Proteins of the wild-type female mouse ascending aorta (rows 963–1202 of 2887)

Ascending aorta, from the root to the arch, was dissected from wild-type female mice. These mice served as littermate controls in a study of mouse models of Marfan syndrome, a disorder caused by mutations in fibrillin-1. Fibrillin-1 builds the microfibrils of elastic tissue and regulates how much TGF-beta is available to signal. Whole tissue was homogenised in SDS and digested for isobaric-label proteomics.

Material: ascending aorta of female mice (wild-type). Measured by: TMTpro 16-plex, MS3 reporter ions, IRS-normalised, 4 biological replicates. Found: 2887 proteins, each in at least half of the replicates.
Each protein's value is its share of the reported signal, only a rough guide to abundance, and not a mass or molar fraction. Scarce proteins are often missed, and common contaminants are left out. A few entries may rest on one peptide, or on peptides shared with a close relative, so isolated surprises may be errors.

963. Methylglutaconyl-CoA hydratase, mitochondrial (Auh) [Q9JLZ3]  96 ppm
964. 3-ketoacyl-CoA thiolase A, peroxisomal (Acaa1a) [Q921H8]  96 ppm
965. Leucine-rich repeat flightless-interacting protein 1 (Lrrfip1) [Q3UZ39]  96 ppm
966. Eukaryotic translation initiation factor 4 gamma 1 (Eif4g1) [Q6NZJ6]  96 ppm
967. Prenylcysteine oxidase 1 (Pcyox1) [Q9CQF9]  96 ppm
968. Dedicator of cytokinesis protein 7 (Dock7) [Q8R1A4]  95 ppm
969. Galectin-3 (Lgals3) [P16110]  95 ppm
970. Transmembrane emp24 domain-containing protein 4 (Tmed4) [Q8R1V4]  95 ppm
971. Leukocyte elastase inhibitor (Serpinb9) [O08797]  95 ppm
972. Histone H3.2 (H3c2) [P84228]  95 ppm
973. MICOS complex subunit Mic26 (Apoo) [Q9DCZ4]  94 ppm
974. S-formylglutathione hydrolase (Esd) [Q9R0P3]  93 ppm
975. SPARC-related modular calcium-binding protein 1 (Smoc1) [Q8BLY1]  93 ppm
976. Acyl-coenzyme A thioesterase 11 (Acot11) [Q8VHQ9]  93 ppm
977. ERO1-like protein alpha (Ero1a) [Q8R180]  92 ppm
978. Slit homolog 3 protein (Slit3) [Q9WVB4]  92 ppm
979. Adenylate cyclase type 5 (Adcy5) [P84309]  92 ppm
980. Trifunctional purine biosynthetic protein adenosine-3 (Gart) [Q64737]  92 ppm
981. NADH dehydrogenase [ubiquinone] 1 alpha subcomplex subunit 11 (Ndufa11) [Q9D8B4]  92 ppm
982. Inhibitor of nuclear factor kappa-B kinase-interacting protein (Ikbip) [Q9DBZ1]  92 ppm
983. ELKS/Rab6-interacting/CAST family member 1 (Erc1) [Q99MI1]  92 ppm
984. Splicing factor 3A subunit 3 (Sf3a3) [Q9D554]  92 ppm
985. Apolipoprotein E (Apoe) [P08226]  92 ppm
986. Voltage-gated monoatomic cation channel TMEM109 (Tmem109) [Q3UBX0]  91 ppm
987. 26S proteasome non-ATPase regulatory subunit 4 (Psmd4) [O35226]  91 ppm
988. NADH dehydrogenase [ubiquinone] 1 alpha subcomplex subunit 2 (Ndufa2) [Q9CQ75]  91 ppm
989. Vesicle-associated membrane protein-associated protein A (Vapa) [Q9WV55]  91 ppm
990. Polypeptide N-acetylgalactosaminyltransferase 2 (Galnt2) [Q6PB93]  91 ppm
991. Serine hydrolase BPHL (Bphl) [Q8R164]  91 ppm
992. Armadillo repeat-containing protein 1 (Armc1) [Q9D7A8]  91 ppm
993. Pyrroline-5-carboxylate reductase 2 (Pycr2) [Q922Q4]  90 ppm
994. Proteasome subunit beta type-4 (Psmb4) [P99026]  90 ppm
995. Transcription intermediary factor 1-beta (Trim28) [Q62318]  90 ppm
996. Spliceosome RNA helicase Ddx39b (Ddx39b) [Q9Z1N5]  90 ppm
997. Copine-1 (Cpne1) [Q8C166]  90 ppm
998. Proliferation-associated protein 2G4 (Pa2g4) [P50580]  90 ppm
999. Phospholipid hydroperoxide glutathione peroxidase GPX4 (Gpx4) [O70325]  90 ppm
1000. LEM domain-containing protein 2 (Lemd2) [Q6DVA0]  90 ppm
1001. Charged multivesicular body protein 4b (Chmp4b) [Q9D8B3]  90 ppm
1002. Sushi domain-containing 5 (Susd5) [G3UW60]  89 ppm
1003. Cullin-1 (Cul1) [Q9WTX6]  89 ppm
1004. Septin-6 (Septin6) [Q9R1T4]  89 ppm
1005. Protein Niban 2 (Niban2) [Q8R1F1]  89 ppm
1006. Phosphatidate cytidylyltransferase 2 (Cds2) [Q99L43]  88 ppm
1007. ER membrane protein complex subunit 1 (Emc1) [Q8C7X2]  88 ppm
1008. Polypyrimidine tract-binding protein 1 (Ptbp1) [P17225]  88 ppm
1009. Bifunctional phosphoribosylaminoimidazole carboxylase/phosphoribosylaminoimidazole succinocarboxamide synthetase (Paics) [Q9DCL9]  88 ppm
1010. Sortilin-related receptor (Sorl1) [O88307]  88 ppm
1011. Mitochondrial import receptor subunit TOM40 homolog (Tomm40) [Q9QYA2]  88 ppm
1012. Glutamine--tRNA ligase (Qars1) [Q8BML9]  88 ppm
1013. Reversion-inducing cysteine-rich protein with Kazal motifs (Reck) [Q9Z0J1]  88 ppm
1014. 3-hydroxyisobutyrate dehydrogenase, mitochondrial (Hibadh) [Q99L13]  88 ppm
1015. Large ribosomal subunit protein uL29 (Rpl35) [Q6ZWV7]  87 ppm
1016. Tubulin beta-6 chain (Tubb6) [Q922F4]  87 ppm
1017. Pre-mRNA-processing factor 19 (Prpf19) [Q99KP6]  87 ppm
1018. Large ribosomal subunit protein eL22 (Rpl22) [P67984]  87 ppm
1019. Proteasome subunit beta type-1 (Psmb1) [O09061]  87 ppm
1020. Insulin-degrading enzyme (Ide) [Q9JHR7]  87 ppm
1021. Proteasome subunit alpha type-5 (Psma5) [Q9Z2U1]  87 ppm
1022. RNA-binding protein Raly (Raly) [Q64012]  87 ppm
1023. Protein NDRG2 (Ndrg2) [Q9QYG0]  86 ppm
1024. Platelet factor 4 (Pf4) [Q9Z126]  86 ppm
1025. Argininosuccinate lyase (Asl) [Q91YI0]  86 ppm
1026. NADP-dependent malic enzyme (Me1) [P06801]  86 ppm
1027. Clathrin light chain B (Cltb) [Q6IRU5]  85 ppm
1028. 26S proteasome regulatory subunit 10B (Psmc6) [P62334]  85 ppm
1029. Ras-related protein Rab-5B (Rab5b) [P61021]  85 ppm
1030. NSFL1 cofactor p47 (Nsfl1c) [Q9CZ44]  85 ppm
1031. Histone H1.1 (H1-1) [P43275]  85 ppm
1032. Charged multivesicular body protein 2a (Chmp2a) [Q9DB34]  85 ppm
1033. Podocan (Podn) [Q7TQ62]  85 ppm
1034. RNA-binding protein FUS (Fus) [P56959]  84 ppm
1035. Asparagine--tRNA ligase, cytoplasmic (Nars1) [Q8BP47]  84 ppm
1036. AP-3 complex subunit beta-1 (Ap3b1) [Q9Z1T1]  84 ppm
1037. NADH dehydrogenase [ubiquinone] 1 beta subcomplex subunit 7 (Ndufb7) [Q9CR61]  84 ppm
1038. ATP-dependent RNA helicase DDX19A (Ddx19a) [Q61655]  84 ppm
1039. Enoyl-[acyl-carrier-protein] reductase, mitochondrial (Mecr) [Q9DCS3]  84 ppm
1040. NAD(P) transhydrogenase, mitochondrial (Nnt) [Q61941]  84 ppm
1041. Calcium-binding protein 39 (Cab39) [Q06138]  84 ppm
1042. Sister chromatid cohesion protein PDS5 homolog B (Pds5b) [Q4VA53]  84 ppm
1043. Peptidyl-prolyl cis-trans isomerase D (Ppid) [Q9CR16]  84 ppm
1044. ELAV-like protein 1 (Elavl1) [P70372]  84 ppm
1045. Citramalyl-CoA lyase, mitochondrial (Clybl) [Q8R4N0]  83 ppm
1046. Vesicle-associated membrane protein-associated protein B (Vapb) [Q9QY76]  83 ppm
1047. 4-alpha-glucanotransferase (Agl) [F8VPN4]  83 ppm
1048. Tight junction protein 1 (Tjp1) [P39447]  83 ppm
1049. Surfeit locus protein 4 (Surf4) [Q64310]  83 ppm
1050. Poly(rC)-binding protein 2 (Pcbp2) [Q61990]  83 ppm
1051. Cathepsin B (Ctsb) [P10605]  82 ppm
1052. Antileukoproteinase (Slpi) [P97430]  82 ppm
1053. Translationally-controlled tumor protein (Tpt1) [P63028]  82 ppm
1054. Small ribosomal subunit protein uS19 (Rps15) [P62843]  82 ppm
1055. Transformer-2 protein homolog beta (Tra2b) [P62996]  82 ppm
1056. ArfGAP with coiled-coil, ankyrin repeat and PH domains 3 (Acap3) [Q6NXL5]  82 ppm
1057. Ig heavy chain V region MOPC 104E (P01756)  81 ppm
1058. COP9 signalosome complex subunit 4 (Cops4) [O88544]  81 ppm
1059. Latent-transforming growth factor beta-binding protein 3 (Ltbp3) [Q61810]  81 ppm
1060. Fibromodulin (Fmod) [P50608]  81 ppm
1061. Tropomodulin-1 (Tmod1) [P49813]  81 ppm
1062. BOS complex subunit NOMO1 (Nomo1) [Q6GQT9]  81 ppm
1063. Acylglycerol kinase, mitochondrial (Agk) [Q9ESW4]  81 ppm
1064. Charged multivesicular body protein 5 (Chmp5) [Q9D7S9]  81 ppm
1065. Ras-related protein Rab-21 (Rab21) [P35282]  80 ppm
1066. Immunoglobulin heavy constant alpha (Igha) [A0A0A6YXW6]  80 ppm
1067. Cytochrome P450 CYP2D22 (Cyp2d22) [Q9JKY7]  80 ppm
1068. Pyruvate dehydrogenase phosphatase regulatory subunit, mitochondrial (Pdpr) [Q7TSQ8]  80 ppm
1069. Transmembrane 9 superfamily member 2 (Tm9sf2) [P58021]  79 ppm
1070. Glyoxalase domain-containing protein 4 (Glod4) [Q9CPV4]  79 ppm
1071. E3 ubiquitin-protein ligase UBR4 (Ubr4) [A2AN08]  79 ppm
1072. CCN family member 5 (Ccn5) [Q9Z0G4]  79 ppm
1073. Alpha-1-antitrypsin 1-2 (Serpina1b) [P22599]  79 ppm
1074. Stromal interaction molecule 1 (Stim1) [P70302]  79 ppm
1075. Eukaryotic translation initiation factor 3 subunit I (Eif3i) [Q9QZD9]  79 ppm
1076. ATP synthase F(1) complex subunit delta, mitochondrial (Atp5f1d) [Q9D3D9]  78 ppm
1077. Cytosolic phospholipase A2 (Pla2g4a) [P47713]  78 ppm
1078. Oxysterol-binding protein 1 (Osbp) [Q3B7Z2]  78 ppm
1079. Serine protease HTRA3 (Htra3) [Q9D236]  77 ppm
1080. Acylamino-acid-releasing enzyme (Apeh) [Q8R146]  77 ppm
1081. Catenin beta-1 (Ctnnb1) [Q02248]  77 ppm
1082. Protein O-glucosyltransferase 3 (Poglut3) [G5E897]  77 ppm
1083. Immunoglobulin heavy constant gamma 2B (Ighg2b) [P01867]  77 ppm
1084. Splicing factor U2AF 65 kDa subunit (U2af2) [P26369]  77 ppm
1085. Cytochrome P450 20A1 (Cyp20a1) [Q8BKE6]  77 ppm
1086. Hepatoma-derived growth factor (Hdgf) [P51859]  77 ppm
1087. Protein mago nashi homolog (Magoh) [P61327]  77 ppm
1088. Probable ATP-dependent RNA helicase DDX6 (Ddx6) [P54823]  77 ppm
1089. Delta(3,5)-Delta(2,4)-dienoyl-CoA isomerase, mitochondrial (Ech1) [O35459]  77 ppm
1090. Protein 4.1 (Epb41) [P48193]  77 ppm
1091. Mitochondrial carrier homolog 1 (Mtch1) [Q791T5]  77 ppm
1092. CD151 antigen (Cd151) [O35566]  77 ppm
1093. Protein FAM162A (Fam162a) [Q9D6U8]  76 ppm
1094. Dihydropteridine reductase (Qdpr) [Q8BVI4]  76 ppm
1095. Eukaryotic translation initiation factor 3 subunit L (Eif3l) [Q8QZY1]  76 ppm
1096. RNA-binding protein 14 (Rbm14) [Q8C2Q3]  76 ppm
1097. Exportin-2 (Cse1l) [Q9ERK4]  76 ppm
1098. Latexin (Lxn) [P70202]  76 ppm
1099. Alcohol dehydrogenase class-3 (Adh5) [P28474]  76 ppm
1100. Eukaryotic translation initiation factor 4 gamma 2 (Eif4g2) [Q62448]  76 ppm
1101. Protein transport protein Sec61 subunit beta (Sec61b) [Q9CQS8]  76 ppm
1102. ATP-dependent 6-phosphofructokinase, liver type (Pfkl) [P12382]  76 ppm
1103. Eukaryotic translation initiation factor 3 subunit E (Eif3e) [P60229]  76 ppm
1104. Ras-related protein Rab-35 (Rab35) [Q6PHN9]  75 ppm
1105. Immunoglobulin kappa constant (Igkc) [P01837]  75 ppm
1106. Ceruloplasmin (Cp) [Q61147]  75 ppm
1107. Far upstream element-binding protein 2 (Khsrp) [Q3U0V1]  75 ppm
1108. Adapter molecule crk (Crk) [Q64010]  75 ppm
1109. Macrophage-capping protein (Capg) [P24452]  75 ppm
1110. 14-3-3 protein gamma (Ywhag) [P61982]  74 ppm
1111. Dual specificity protein phosphatase 3 (Dusp3) [Q9D7X3]  74 ppm
1112. Large ribosomal subunit protein eL36 (Rpl36) [P47964]  74 ppm
1113. Septin-8 (Septin8) [Q8CHH9]  74 ppm
1114. Adhesion G protein-coupled receptor E5 (Adgre5) [Q9Z0M6]  74 ppm
1115. Heterogeneous nuclear ribonucleoprotein F (Hnrnpf) [Q9Z2X1]  74 ppm
1116. AP-3 complex subunit delta-1 (Ap3d1) [O54774]  74 ppm
1117. Long-chain fatty acid transport protein 4 (Slc27a4) [Q91VE0]  73 ppm
1118. Ribonuclease inhibitor (Rnh1) [Q91VI7]  73 ppm
1119. Endoplasmic reticulum membrane protein complex subunit 7 (Emc7) [Q9EP72]  73 ppm
1120. Protein transport protein Sec61 subunit alpha isoform 1 (Sec61a1) [P61620]  73 ppm
1121. Heterogeneous nuclear ribonucleoprotein A1 (Hnrnpa1) [P49312]  73 ppm
1122. Syntaxin-binding protein 3 (Stxbp3) [Q60770]  73 ppm
1123. Abl interactor 1 (Abi1) [Q8CBW3]  73 ppm
1124. E3 ubiquitin-protein ligase HUWE1 (Huwe1) [Q7TMY8]  73 ppm
1125. Serine/arginine-rich splicing factor 1 (Srsf1) [Q6PDM2]  73 ppm
1126. U1 small nuclear ribonucleoprotein A (Snrpa) [Q62189]  73 ppm
1127. Glutathione S-transferase theta-1 (Gstt1) [Q64471]  72 ppm
1128. Ras-related protein Rab-6A (Rab6a) [P35279]  72 ppm
1129. ATPase family AAA domain-containing protein 3A (Atad3a) [Q925I1]  72 ppm
1130. Large ribosomal subunit protein uL15 (Rpl27a) [P14115]  72 ppm
1131. cAMP-dependent protein kinase type II-alpha regulatory subunit (Prkar2a) [P12367]  72 ppm
1132. Phosphoglucomutase-1 (Pgm1) [Q9D0F9]  72 ppm
1133. Integrin alpha-7 (Itga7) [Q61738]  72 ppm
1134. Microfibrillar-associated protein 2 (Mfap2) [P55002]  72 ppm
1135. Chromodomain-helicase-DNA-binding protein 4 (Chd4) [Q6PDQ2]  72 ppm
1136. Peroxiredoxin-like 2A (Prxl2a) [Q9CYH2]  72 ppm
1137. Sec1 family domain-containing protein 1 (Scfd1) [Q8BRF7]  72 ppm
1138. Signal recognition particle subunit SRP72 (Srp72) [F8VQC1]  72 ppm
1139. Saccharopine dehydrogenase-like oxidoreductase (Sccpdh) [Q8R127]  72 ppm
1140. Adenosine kinase (Adk) [P55264]  72 ppm
1141. Retinol dehydrogenase 11 (Rdh11) [Q9QYF1]  72 ppm
1142. Protocadherin 7 (Pcdh7) [A0A0A6YY83]  72 ppm
1143. S-methyl-5'-thioadenosine phosphorylase (Mtap) [Q9CQ65]  72 ppm
1144. Large ribosomal subunit protein P2 (Rplp2) [P99027]  71 ppm
1145. Thyroid hormone receptor-associated protein 3 (Thrap3) [Q569Z6]  71 ppm
1146. Importin-7 (Ipo7) [Q9EPL8]  71 ppm
1147. Four and a half LIM domains protein 2 (Fhl2) [O70433]  71 ppm
1148. Phosphatidylserine lipase ABHD16A (Abhd16a) [Q9Z1Q2]  71 ppm
1149. Proteasome subunit beta type-7 (Psmb7) [P70195]  71 ppm
1150. Fibulin-1 (Fbln1) [Q08879]  71 ppm
1151. Extracellular matrix protein 1 (Ecm1) [Q61508]  71 ppm
1152. Cytospin-A (Specc1l) [Q2KN98]  71 ppm
1153. 5'-AMP-activated protein kinase catalytic subunit alpha-1 (Prkaa1) [Q5EG47]  71 ppm
1154. Inositol polyphosphate-5-phosphatase A (Inpp5a) [Q7TNC9]  70 ppm
1155. Myosin phosphatase Rho-interacting protein (Mprip) [P97434]  69 ppm
1156. Tumor susceptibility gene 101 protein (Tsg101) [Q61187]  69 ppm
1157. Serine/threonine-protein kinase Nek9 (Nek9) [Q8K1R7]  69 ppm
1158. Ubiquitin carboxyl-terminal hydrolase 9X (Usp9x) [P70398]  69 ppm
1159. Long-chain fatty acid transport protein 1 (Slc27a1) [Q60714]  68 ppm
1160. Ectonucleotide pyrophosphatase/phosphodiesterase family member 3 (Enpp3) [Q6DYE8]  68 ppm
1161. Selenoprotein F (Selenof) [Q9ERR7]  68 ppm
1162. SPARC (Sparc) [P07214]  68 ppm
1163. Isoleucine--tRNA ligase, cytoplasmic (Iars1) [Q8BU30]  68 ppm
1164. Peptidyl-prolyl cis-trans isomerase C (Ppic) [P30412]  68 ppm
1165. Serine protease inhibitor A3K (Serpina3k) [P07759]  68 ppm
1166. Nuclear pore complex protein Nup93 (Nup93) [Q8BJ71]  68 ppm
1167. Tropomodulin-3 (Tmod3) [Q9JHJ0]  68 ppm
1168. Serine/threonine-protein kinase PAK 2 (Pak2) [Q8CIN4]  68 ppm
1169. Tetraspanin-9 (Tspan9) [Q8BJU2]  68 ppm
1170. Reticulocalbin-3 (Rcn3) [Q8BH97]  68 ppm
1171. Glutaminase kidney isoform, mitochondrial (Gls) [D3Z7P3]  67 ppm
1172. FUN14 domain-containing protein 2 (Fundc2) [Q9D6K8]  67 ppm
1173. Eukaryotic peptide chain release factor subunit 1 (Etf1) [Q8BWY3]  67 ppm
1174. Nucleolar protein 56 (Nop56) [Q9D6Z1]  67 ppm
1175. StAR-related lipid transfer protein 13 (Stard13) [Q923Q2]  67 ppm
1176. [Pyruvate dehydrogenase (acetyl-transferring)] kinase isozyme 3, mitochondrial (Pdk3) [Q922H2]  67 ppm
1177. Murinoglobulin-1 (Mug1) [P28665]  66 ppm
1178. RNA transcription, translation and transport factor protein (RTRAF) [Q9CQE8]  66 ppm
1179. Vesicle-trafficking protein SEC22b (Sec22b) [O08547]  66 ppm
1180. Small nuclear ribonucleoprotein-associated protein B (Snrpb) [P27048]  66 ppm
1181. Serine/threonine-protein kinase MRCK beta (Cdc42bpb) [Q7TT50]  66 ppm
1182. 26S proteasome non-ATPase regulatory subunit 7 (Psmd7) [P26516]  66 ppm
1183. Muscleblind-like protein 1 (Mbnl1) [Q9JKP5]  66 ppm
1184. NAD(P)H-hydrate epimerase (Naxe) [Q8K4Z3]  66 ppm
1185. Poly [ADP-ribose] polymerase 1 (Parp1) [P11103]  66 ppm
1186. Prenylcysteine oxidase 1-like (Pcyox1l) [Q8C7K6]  66 ppm
1187. Rho-related GTP-binding protein RhoG (Rhog) [P84096]  65 ppm
1188. Kininogen-1 (Kng1) [O08677]  65 ppm
1189. CCN family member 3 (Ccn3) [Q64299]  65 ppm
1190. Multidrug resistance-associated protein 1 (Abcc1) [O35379]  65 ppm
1191. Transmembrane protein 33 (Tmem33) [Q9CR67]  65 ppm
1192. Phosphatidylinositol 4-kinase alpha (Pi4ka) [E9Q3L2]  65 ppm
1193. DnaJ homolog subfamily C member 11 (Dnajc11) [Q5U458]  65 ppm
1194. Rho GTPase-activating protein 1 (Arhgap1) [Q5FWK3]  65 ppm
1195. Protein kinase C delta type (Prkcd) [P28867]  65 ppm
1196. Serine hydroxymethyltransferase, mitochondrial (Shmt2) [Q9CZN7]  65 ppm
1197. CDGSH iron-sulfur domain-containing protein 3, mitochondrial (Cisd3) [B1AR13]  65 ppm
1198. Ubiquitin thioesterase OTUB1 (Otub1) [Q7TQI3]  65 ppm
1199. FACT complex subunit SPT16 (Supt16h) [Q920B9]  65 ppm
1200. Eukaryotic translation initiation factor 1A, X-chromosomal (Eif1ax) [Q8BMJ3]  64 ppm
1201. (3R)-3-hydroxyacyl-CoA dehydrogenase (Hsd17b8) [P50171]  64 ppm
1202. Eukaryotic translation initiation factor 5 (Eif5) [P59325]  64 ppm